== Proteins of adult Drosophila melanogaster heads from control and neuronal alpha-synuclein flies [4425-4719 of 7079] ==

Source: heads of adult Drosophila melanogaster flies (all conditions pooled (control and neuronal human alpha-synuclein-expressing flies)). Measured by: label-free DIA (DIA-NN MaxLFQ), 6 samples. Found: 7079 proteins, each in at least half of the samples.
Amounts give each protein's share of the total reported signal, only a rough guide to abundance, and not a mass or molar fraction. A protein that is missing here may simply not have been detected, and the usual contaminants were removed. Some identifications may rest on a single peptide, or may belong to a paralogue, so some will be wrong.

- LD28489p (CG17338) [Q8MT77]  13 ppm
- [F-actin]-monooxygenase Mical (Mical) [Q86BA1]  13 ppm
- Slowpoke 2, isoform D (SLO2) [A8DY93]  13 ppm
- Dynactin subunit 6 (DCTN6-p27) [Q9VIZ1]  13 ppm
- GEO08456p1 (Dmel\CG30373) [A1Z7B8]  13 ppm
- GH26575p (Nepl12) [Q9VH96]  13 ppm
- RH69521p (c-SPH64) [Q8SXE1]  13 ppm
- Deneddylase 1, isoform C (Den1) [E1JH43]  13 ppm
- tRNA (guanine(37)-N(1))-methyltransferase (CG32281) [Q8IRE4]  13 ppm
- Non-specific serine/threonine protein kinase (Lkb1) [Q8T9L5]  13 ppm
- E3 ubiquitin-protein ligase Godzilla (gzl) [Q9VI20]  13 ppm
- Protein partner of snf, isoform B (pps) [A0A0B4K6G3]  13 ppm
- LD13933p1 (Dmel\CG14408) [Q8IR46]  13 ppm
- Shaw-like, isoform C (Shawl) [A8DYR5]  13 ppm
- Beclin-1-like protein (Atg6) [Q9VCE1]  13 ppm
- FI18259p1 (Dmel\CG15890) [Q9VY22]  13 ppm
- Mediator of RNA polymerase II transcription subunit 24 (MED24) [Q9VSF2]  13 ppm
- Cap-specific mRNA (nucleoside-2'-O-)-methyltransferase 2 (cmtr2) [Q9UAS6]  13 ppm
- LD23187p (Dmel\CG6686) [Q95TU2]  13 ppm
- Leucine-rich repeat protein soc-2 homolog (Sur-8) [Q9VEK6]  13 ppm
- Polynucleotide adenylyltransferase (hrg) [A0A0B4KG96]  13 ppm
- Uncharacterized protein CG7065 (CG7065) [Q7YZA2]  13 ppm
- Protein draper (drpr) [Q9W0A0]  13 ppm
- Chromatin-remodeling ATPase INO80 (Ino80) [Q9VDY1]  13 ppm
- Protein CWC15 homolog (c12.1) [Q9V3B6]  13 ppm
- FI18650p1 (Dmel\CG6231) [Q9VDV5]  13 ppm
- Transcription initiation factor TFIID subunit 5 (Taf5) [P49846]  13 ppm
- Teneurin-m (Ten-m) [O61307]  13 ppm
- Opsin Rh2 (Rh2) [P08099]  13 ppm
- Nipped-B protein (Nipped-B) [Q7PLI2]  13 ppm
- RE19263p (Dmel\CG11396) [Q9VPB6]  13 ppm
- Kank, isoform D (Kank) [A8DYE0]  13 ppm
- LD24894p (GYCb100B) [Q9VPA9]  13 ppm
- Nuclear RNA export factor 1 (sbr) [Q9U1H9]  13 ppm
- Dynactin 5, p25 subunit (DCTN5-p25) [Q9VJQ6]  13 ppm
- V-type proton ATPase subunit (VhaM9.7-c) [Q9VZG7]  13 ppm
- Eukaryotic translation initiation factor 4E homologous protein, isoform B (eIF4EHP) [E1JIV5]  13 ppm
- Furin-like protease 2 (Fur2) [P30432]  13 ppm
- GH18625p (Dmel\CG3342) [Q9W3Z4]  13 ppm
- Glutamate receptor IB, isoform B (GluRIB) [M9PHV5]  13 ppm
- DNA ligase (DNAlig3) [Q9VG84]  13 ppm
- Lipid scramblase CLPTM1L (Dmel\CG4332) [Q9VYG3]  13 ppm
- DUF4201 domain-containing protein (Dmel\CG4970) [Q2MGK5]  13 ppm
- Galactosylgalactosylxylosylprotein 3-beta-glucuronosyltransferase I (GlcAT-I) [O97422]  13 ppm
- FI20169p1 (Dmel\CG10338) [Q9VJ63]  13 ppm
- Kinesin heavy chain 73, isoform E (Khc-73) [A0A0B4KFR5]  13 ppm
- GH02741p3 (Dmel\CG42380) [B7YZN4]  13 ppm
- Adenosine deaminase (Adgf-A) [Q9VVK5]  13 ppm
- Insulator binding factor 1, isoform A (Ibf1) [Q9VHG5]  13 ppm
- E3 ubiquitin-protein ligase highwire (hiw) [Q9NB71]  13 ppm
- Phosphatidylinositol 3-kinase catalytic subunit type 3 (Pi3K59F) [Q9W1M7]  13 ppm
- FI18012p1 (Dmel\CG4984) [E1JGK3]  13 ppm
- SD10554p (Yqy) [Q9VWJ0]  13 ppm
- Putative 1-phosphatidylinositol 3-phosphate 5-kinase (fab1) [O96838]  13 ppm
- V-type proton ATPase subunit (VhaM9.7-b) [Q9VP18]  13 ppm
- Pseudouridylate synthase 7 homolog (Pus7) [Q9VSK9]  13 ppm
- FI19480p1 (Dmel\CG7565) [Q9VSC9]  13 ppm
- Rho guanine nucleotide exchange factor 3, isoform L (RhoGEF3) [Q9W0S2]  13 ppm
- Heterochromatin protein 5, isoform B (HP5) [Q9VYY7]  13 ppm
- Protein mothers against dpp (Mad) [P42003]  13 ppm
- Lysosomal thioesterase PPT2 homolog (Ppt2) [Q9VKH6]  13 ppm
- IP10158p (Dmel\CG7079) [Q9VDF7]  13 ppm
- Small VCP interacting protein, isoform A (BcDNA:RE03722) [Q8IQC6]  13 ppm
- Synaptotagmin beta, isoform D (Sytbeta) [Q9VUJ3]  13 ppm
- Cln7, isoform A (Cln7) [Q9VS51]  13 ppm
- BLOC-1-related complex subunit 5 (BORCS5) [Q9VYT1]  13 ppm
- GH14155p (Nepl14) [Q9VCU2]  13 ppm
- Aminoacyl-tRNA hydrolase (Dmel\CG17327) [Q9VG06]  13 ppm
- Probable cytochrome P450 308a1 (Cyp308a1) [Q9VWR2]  13 ppm
- Derlin-1 (Der-1) [Q9VQ57]  13 ppm
- Twenty-four, isoform B (tyf) [Q9W4M7]  13 ppm
- sphingosine kinase (Sk2) [Q9VZW0]  13 ppm
- Uncharacterized protein, isoform B (CG11976) [A0A0B4KGW3]  13 ppm
- RE35358p (GCR1) [Q9V9U0]  13 ppm
- Chaski, isoform A (chk) [Q8T043]  13 ppm
- Trafficking kinesin-binding protein milt (milt) [Q960V3]  13 ppm
- LD07883p (Dmel\CG10375) [Q9VCH9]  13 ppm
- Replication factor C subunit 2 (Rfc37) [Q9VX15]  13 ppm
- LD36945p (Dmel\CG16812) [Q9VK18]  13 ppm
- RE43931p (Dmel\CG6055) [Q9VM07]  13 ppm
- Misexpression suppressor of ras 6, isoform B (MESR6) [M9PI97]  13 ppm
- Chloride channel protein 2 (ClC-a) [Q9VGH7]  13 ppm
- Protein Turandot X (TotX) [Q8IN41]  13 ppm
- Vesicle transport protein (Dmel\CG33635) [Q6II06]  13 ppm
- FI24025p1 (fra) [A1Z920]  13 ppm
- FI07970p (Dmel\CG5346) [Q9VCZ2]  13 ppm
- Centromere/kinetochore protein zw10 (Zw10) [Q9W4X9]  13 ppm
- Glyoxylate reductase/hydroxypyruvate reductase (CG9332) [Q8INU6]  13 ppm
- Probable cleavage and polyadenylation specificity factor subunit 2 (Cpsf100) [Q9V3D6]  13 ppm
- Endoplasmic reticulum GDP-fucose transporter (Efr) [Q9W429]  13 ppm
- Biogenesis of lysosome-related organelles complex 1 subunit 5 (Muted) [Q0KI28]  13 ppm
- Plexin-B (PlexB) [Q9V4A7]  13 ppm
- IP12678p (Dmel\CG8837) [Q9VQN9]  13 ppm
- WD repeat-containing protein CG11141 (CG11141) [Q6NLL1]  13 ppm
- Uncharacterized protein, isoform A (Dmel\CG43273) [A0A0B4K6J9]  13 ppm
- Transcriptional coactivator yorkie (yki) [Q45VV3]  13 ppm
- Thin, isoform C (tn) [B7YZK8]  13 ppm
- E3 ubiquitin-protein ligase ZNRF1 (Dmel\CG14435) [Q9W3V3]  13 ppm
- Transcription initiation factor TFIID subunit 6 (Taf6) [P49847]  13 ppm
- RE73736p (spoon) [Q7KVW1]  13 ppm
- Nucleolar complex protein 2 (Noc2) [Q9VIF0]  13 ppm
- Structural maintenance of chromosomes protein (SMC3) [Q9VXE9]  13 ppm
- Eukaryotic translation initiation factor 2D (eIF2D) [Q9NG60]  13 ppm
- GH24474p (Cep104) [Q9VIU5]  13 ppm
- Insulator binding factor 2 (Ibf2) [Q9VHG6]  13 ppm
- Tubulin-specific chaperone A (Dmel\CG1890) [Q9V9U7]  13 ppm
- LD36051p (CG10057) [Q9VBX4]  13 ppm
- Fl(2)d-associated complex component (Flacc) [Q9VWN4]  13 ppm
- B4, isoform A (B4) [Q9VJX3]  13 ppm
- Kekkon 2 (kek2) [Q9VKG1]  13 ppm
- HEAT repeat-containing protein 5A (Dmel\CG2747) [A0A0B4KGF6]  13 ppm
- Related to the N terminus of tre oncogene, isoform A (RN-tre) [A1Z9K4]  13 ppm
- Adenosylhomocysteinase-like 2 (AhcyL2) [P50245]  13 ppm
- GH26463p (Pask) [Q95SH0]  13 ppm
- Protein tyrosine phosphatase 36E, isoform A (Ptp36E) [Q9VJ95]  13 ppm
- cathepsin L (CtsL3) [Q9VNK6]  13 ppm
- Amino acid transporter protein JHI-21 (JhI-21) [Q9VKC2]  13 ppm
- Trabuco, isoform C (tbc) [Q8IQ30]  13 ppm
- RH51312p (BcDNA:RH51312) [Q8SWZ6]  13 ppm
- Uncharacterized protein, isoform B (Dmel\CG11710) [Q9VRA1]  13 ppm
- Phosphatidylcholine 2-acylhydrolase (Dmel\CG3009) [Q9W4I0]  13 ppm
- Protein ST7 homolog (CG3634) [Q9VPB1]  13 ppm
- SD03967p (ABCG1) [Q8T9E6]  13 ppm
- LD20423p (Dmel\CG9641) [Q9VQJ6]  13 ppm
- RE27477p (Dmel\CG13295) [Q9VRT6]  13 ppm
- Guanosine-3',5'-bis(diphosphate) 3'-pyrophosphohydrolase MESH1 (Mesh1) [Q9VAM9]  13 ppm
- LD18447p (mRF1) [Q9VK20]  13 ppm
- Splicing factor 45 (Spf45) [Q7PL83]  13 ppm
- N-acyl-aliphatic-L-amino acid amidohydrolase (Dmel\CG6733) [Q9VCQ9]  13 ppm
- SET domain-containing protein SmydA-8, isoform A (SmydA-8) [O46040]  13 ppm
- Serine-arginine repetitive matrix 2/3/4, isoform F (Srrm234) [A8JNI2]  13 ppm
- Uncharacterized protein (CG14481) [A1ZAX7]  13 ppm
- Bloated, isoform D (BcDNA:GH05582) [B7YZT7]  13 ppm
- Odorant-binding protein 56g (Obp56g) [A1ZBQ4]  13 ppm
- Solute carrier family 35 member E1 homolog (CG14621) [Q9VR50]  13 ppm
- Adipokinetic hormone receptor, isoform C (AkhR) [Q7KTL9]  13 ppm
- E3 ubiquitin-protein ligase CBL (Cbl) [Q9VSK2]  13 ppm
- Integrator complex subunit 3 (IntS3) [Q7PLS8]  13 ppm
- Methionine--tRNA ligase, mitochondrial (MetRS-m) [Q9VFL5]  13 ppm
- Pre-mRNA-splicing factor syf1 homolog (fand) [A1Z9G2]  13 ppm
- Glutathione S transferase D8 (GstD8) [Q9VG92]  13 ppm
- Uncharacterized protein, isoform A (Dmel\CG8671) [Q9VID5]  12 ppm
- Ubiquitin carboxyl-terminal hydrolase 16/45 (Usp16-45) [Q9W4C3]  12 ppm
- GM01939p (Dmel\CG9992) [Q9VXH0]  12 ppm
- Zinc finger CCHC domain-containing protein 8 homolog (CG4622) [Q2PE14]  12 ppm
- DNA-binding protein Ewg (ewg) [Q24312]  12 ppm
- RE23139p1 (CG32920) [Q9VEC8]  12 ppm
- Metallophosphoesterase 1 homolog (PGAP5) [Q9VLR9]  12 ppm
- AT03632p (Dmel\CG6310) [Q8T4C9]  12 ppm
- RE64534p (Dmel\CG10208) [Q9VCH7]  12 ppm
- CDP-diacylglycerol--glycerol-3-phosphate 3-phosphatidyltransferase (PGS1) [Q8SYL0]  12 ppm
- Sidestep, isoform C (side) [A0A0B4K7N1]  12 ppm
- Anoctamin (subdued) [A0A0B4JCY1]  12 ppm
- Protein-lysine N-trimethyltransferase SMYD5 (Smyd5) [Q9VDD0]  12 ppm
- Vesicle transport protein USE1 (Use1) [Q9VSU7]  12 ppm
- LD28404p (Dmel\CG7168) [Q9VEB2]  12 ppm
- General transcription factor IIF subunit 1 (TfIIFalpha) [Q05913]  12 ppm
- VPS35 endosomal protein sorting factor-like (CG8202) [Q9VHM2]  12 ppm
- DnaJ homolog subfamily C member 16 (l(3)80Fg) [Q7PLG1]  12 ppm
- Hexosyltransferase (Chpf) [Q9VYH2]  12 ppm
- Derlin (Der-2) [Q9VEU2]  12 ppm
- Cleavage and polyadenylation specificity factor subunit 1 (Cpsf160) [Q9V726]  12 ppm
- Protein CLEC16A homolog (ema) [Q9VEV4]  12 ppm
- Zinc finger Ran-binding domain-containing protein 2 (Dmel\CG3732) [Q9W230]  12 ppm
- Rho GTPase activating protein at 71E, isoform D (RhoGAP71E) [B7Z058]  12 ppm
- Transcription termination factor 5, mitochondrial (mTerf5) [Q9VEB4]  12 ppm
- Ras-related protein Rab-43 (Rab19) [O18339]  12 ppm
- Protein pigeon (pigeon) [Q24118]  12 ppm
- RE40156p (Dmel\CG14598) [Q9VIA7]  12 ppm
- Bromodomain-containing protein homolog (Br140) [Q7JVP4]  12 ppm
- Uncharacterized protein, isoform A (CG12822-PA) [A1Z759]  12 ppm
- Protein BCL9 homolog (lgs) [Q961D9]  12 ppm
- THO complex protein 7 (thoc7) [Q8IRJ8]  12 ppm
- Unconventional myosin IC (Myo61F) [Q23979]  12 ppm
- Angiotensin-converting enzyme (Ance-5) [Q9W0Z1]  12 ppm
- Adrenodoxin-like protein 1, mitochondrial (Fdx1) [P37193]  12 ppm
- Prolyl-tRNA synthetase (ProRS-m) [Q9VZY9]  12 ppm
- Negative elongation factor B (NELF-B) [Q9Y113]  12 ppm
- Protein anon-37Cs (anon-37Cs) [P18487]  12 ppm
- Uncharacterized protein, isoform A (Dmel\CG15611) [A1ZAQ4]  12 ppm
- Uncharacterized protein, isoform D (Dmel\CG12071) [Q9VA29]  12 ppm
- Csl4 (Csl4) [Q9VKJ4]  12 ppm
- VWFC domain-containing protein (Dmel\CG17211) [Q9VKA7]  12 ppm
- Mitochondrial ribosomal protein L43 (mRpL43) [Q9W1L1]  12 ppm
- Uncharacterized protein, isoform H (Dmel\CG31689) [M9PBX3]  12 ppm
- Down syndrome cell adhesion molecule 4, isoform I (Dscam4) [M9PHS6]  12 ppm
- SD21168p (Gns) [Q5BIL9]  12 ppm
- Protein tudor (tud) [P25823]  12 ppm
- Negative elongation factor D (TH1) [Q24134]  12 ppm
- Histone chaperone asf1 (asf1) [Q9V464]  12 ppm
- Glutamyl-tRNA(Gln) amidotransferase subunit A, mitochondrial (GatA) [Q9VE09]  12 ppm
- DCN1-like protein 1 (SCCRO) [Q9VUQ8]  12 ppm
- Toutatis, isoform E (tou) [A8DYA3]  12 ppm
- Chip, isoform B (Chi) [Q7KVG9]  12 ppm
- GEO07322p1 (Phk-3) [Q9W0X2]  12 ppm
- Protein tweety (tty) [Q9U6L4]  12 ppm
- EG:BACR42I17.2 protein (EG:BACR42I17.2) [Q9V3I0]  12 ppm
- GRAM domain containing 1B, isoform E (GramD1B) [R9PY62]  12 ppm
- Ecdysteroid-phosphate phosphatase (Epp) [Q9VCE9]  12 ppm
- Pleckstrin homology and RUN domain containing M1 (Plekhm1) [Q9W293]  12 ppm
- FI09619p (Mad1) [Q7KND8]  12 ppm
- GH09228p1 (Dmel\CG14933) [Q9VKE7]  12 ppm
- E3 ubiquitin-protein ligase listerin (Ltn1) [Q9VW09]  12 ppm
- Peptidyl-alpha-hydroxyglycine alpha-amidating lyase 1 (Pal1) [Q9V5E1]  12 ppm
- Troponin C, isoform 3 (TpnC73F) [P47949]  12 ppm
- LD27413p (Dmel\CG8079) [Q7K0W0]  12 ppm
- ascorbate ferrireductase (transmembrane) (Dmel\CG10165) [Q9VIU6]  12 ppm
- Transcription elongation factor SPT4 (spt4) [Q9TVQ5]  12 ppm
- Glutathione S transferase E5 (GstE5) [A1ZB70]  12 ppm
- GH03795p (Dmel\CG18178) [Q9VT38]  12 ppm
- Serine palmitoyltransferase 1 (Spt-I) [Q6NR46]  12 ppm
- Mediator of RNA polymerase II transcription subunit 25 (MED25) [Q9VDR1]  12 ppm
- Autophagy-related protein 13 homolog (Atg13) [Q9VHR6]  12 ppm
- Nucleolar complex protein 1 (Noc1) [Q9VTE6]  12 ppm
- GH01794p (Rcd5) [Q9VZJ3]  12 ppm
- Acid phosphatase (Argp) [Q8ING6]  12 ppm
- Protein neuralized (neur) [P29503]  12 ppm
- Lethal (2) 05714, isoform B (l(2)05714) [Q8IPL4]  12 ppm
- Protein split ends (spen) [Q8SX83]  12 ppm
- RE07960p (Dmel\CG32147) [Q8SZB7]  12 ppm
- LD06392p (r2d2) [Q9VLW8]  12 ppm
- GH13495p (Dmel\CG10513) [Q9VBT7]  12 ppm
- Endoplasmic reticulum-Golgi intermediate compartment protein 3 (Dmel\CG7011) [Q9VUM3]  12 ppm
- Large ribosomal subunit protein mL52 (mRpL52) [Q7JWG9]  12 ppm
- IP13216p (tank) [Q9VR33]  12 ppm
- Uridine kinase (l(2)k01209) [Q8MQK4]  12 ppm
- Uncharacterized protein, isoform B (Dmel\CG31102) [A0A0B4KGX8]  12 ppm
- LD27256p (Dmel\CG8237) [Q7JXC6]  12 ppm
- Cleavage and polyadenylation specificity factor 73 (Cpsf73) [Q9VE51]  12 ppm
- LD13733p (Prosap) [A1Z9K8]  12 ppm
- Ribosome production factor 2 homolog (Non3) [Q9VEB3]  12 ppm
- Uncharacterized protein, isoform C (Dmel\CG17233) [Q9VWA0]  12 ppm
- IP02644p (Syn1) [Q9VNY2]  12 ppm
- Neuroendocrine protein 7B2 (7B2) [Q59E04]  12 ppm
- GH23453p (CG8054) [Q961H2]  12 ppm
- Integrator complex subunit 1 (IntS1) [Q9W1C5]  12 ppm
- Centrosomal protein 97kDa, isoform B (Cep97) [Q9VQV7]  12 ppm
- Caspase drICE (Drice) [O01382]  12 ppm
- Activator protein 4 (crp) [Q9V406]  12 ppm
- Acyl-coenzyme A oxidase (Acox57D-d) [Q9W2G8]  12 ppm
- Conserved oligomeric Golgi complex subunit 2 (Cog2) [Q9VF78]  12 ppm
- LP22840p (CG5822) [Q7KTP7]  12 ppm
- RING-type E3 ubiquitin transferase (sordd1) [Q9VXP1]  12 ppm
- Uncharacterized protein, isoform A (anon-WO0153538.32) [Q0E938]  12 ppm
- BVES (bves) [Q9VRE2]  12 ppm
- Lysozyme (Dmel\CG6435) [Q4V625]  12 ppm
- PI-3 kinase (Pi3K92E) [P91634]  12 ppm
- Reduction in Cnn dots 1, isoform E (Rcd1) [A0A0B4KF25]  12 ppm
- Dpr-interacting protein delta, isoform D (DIP-delta) [A8JNC7]  12 ppm
- Cytochrome c oxidase assembly protein COX11, mitochondrial (Cox11) [Q9VMQ6]  12 ppm
- Mediator of RNA polymerase II transcription subunit 17 (MED17) [Q9VEC1]  12 ppm
- GEO05133p1 (Dmel\CG11523) [Q9VNV2]  12 ppm
- GTP-binding protein 10 homolog (CG10628) [Q9I7M2]  12 ppm
- RE17389p (Dmel\CG7239) [Q9VMM3]  12 ppm
- Uncharacterized protein, isoform C (CG7701) [A8DY97]  12 ppm
- Octopamine receptor beta-1R (Octbeta1R) [Q9VCZ3]  12 ppm
- Decima, isoform D (dcma) [M9PCK0]  12 ppm
- LD20590p (vers) [Q9VTT2]  12 ppm
- Mec2 (Mec2) [Q9VWL0]  12 ppm
- Telomere-associated protein RIF1 (Rif1) [Q9XZ34]  12 ppm
- LD08195p (Unc-76) [Q9W525]  12 ppm
- Uncharacterized protein, isoform A (Dmel\CG9664) [Q0E8U2]  12 ppm
- Maternal protein pumilio (pum) [P25822]  12 ppm
- Nuclear envelope phosphatase-regulatory subunit 1 homolog (Cnep1r2) [Q8T0B1]  12 ppm
- Peptidase S1 domain-containing protein (Dmel\CG30002) [E1JH19]  12 ppm
- GH01161p (Traf6) [Q9W3I9]  12 ppm
- Probable cytochrome P450 4aa1 (Cyp4aa1) [Q9V7G5]  12 ppm
- S-adenosylmethionine mitochondrial carrier protein homolog (CG4743) [Q9VBN7]  12 ppm
- Uncharacterized protein (BcDNA:GH21254) [A1Z7T9]  12 ppm
- Peptidyl-prolyl cis-trans isomerase E (cyp33) [Q9V3G3]  12 ppm
- Uncharacterized protein, isoform B (Dmel\CG4630) [A0A0B4KFK6]  12 ppm
- GH09650p (Hap40) [Q9VXR6]  12 ppm
- Short-chain dehydrogenase/reductase 3 (firl) [Q9VKB8]  12 ppm
- Neither inactivation nor afterpotential protein G (ninaG) [Q9VGP2]  12 ppm
- Focal adhesion kinase, isoform D (Fak) [B7YZL9]  12 ppm
- Uncharacterized protein, isoform A (Dmel\CG1143) [Q9VZZ1]  12 ppm
- Veneno (Dmel\CG9684) [Q9VHR5]  12 ppm
- Sphingolipid delta(4)-desaturase DES1 (ifc) [Q94515]  12 ppm
- BRCA2-interacting transcriptional repressor EMSY (EMSY) [Q9VQ58]  12 ppm
- Uncharacterized protein, isoform B (Dmel\CG18324) [A1Z9M0]  12 ppm
- IP06402p (Dmel\CG10581) [Q9VP84]  12 ppm
- GAS2-like protein pickled eggs (pigs) [Q9W3Y4]  12 ppm
- Probable RNA 3'-terminal phosphate cyclase-like protein (Rtc1) [P56175]  12 ppm
- Protein misato (mst) [O01939]  12 ppm
- Dolichol-phosphate mannosyltransferase subunit 3 (Dpm3) [Q2PDR0]  12 ppm
- Serendipity locus protein beta (Sry-beta) [P07665]  12 ppm
- Uncharacterized protein, isoform H (CG32689) [X2JEC6]  12 ppm
- Arginine kinase (AK-3) [Q9VF23]  12 ppm
- Probable oligoribonuclease (CG10214) [Q9VCI0]  12 ppm
- LD11307p (Dmel\CG8545) [A1Z909]  12 ppm
- Cleavage stimulation factor 64 kD subunit (CstF64) [Q9VE52]  12 ppm
- SD02261p (Trpml) [Q9VW35]  12 ppm
- Carnosine N-methyltransferase unmet (unmet) [Q9I7X6]  11 ppm
- Palmitoyltransferase (Patsas) [A0A4D6K4L3]  11 ppm
- Importin beta11 (Impbeta11) [Q7K0Q2]  11 ppm